Title: LOC107908751 (S-adenosylmethionine synthase) in Gossypium hirsutum

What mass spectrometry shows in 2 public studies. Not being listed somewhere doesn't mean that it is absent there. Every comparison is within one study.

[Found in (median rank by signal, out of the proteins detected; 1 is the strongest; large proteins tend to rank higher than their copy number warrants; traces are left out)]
mature pollen — #110 of 4400 (1 study)
pollen — #120 of 810 (1 study)
pollen, binucleate microspore stage — #900 of 4500 (1 study)
pollen, tetrad stage — #2800 of 4400 (1 study)